Title: CDKN2C (Cyclin dependent kinase inhibitor 2C) in Chlorocebus sabaeus

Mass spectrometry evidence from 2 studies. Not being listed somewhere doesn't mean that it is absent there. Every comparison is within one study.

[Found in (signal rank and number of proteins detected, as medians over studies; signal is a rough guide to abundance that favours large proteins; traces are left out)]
• COS-7 cells — #1600 of 7900 (1 study)
• Vero E6 cells — #4100 of 6100 (1 study)
• Vero E6 cells (Chlorocebus sabaeus with Severe acute respiratory syndrome coronavirus 2) — #4100 of 6100 (1 study)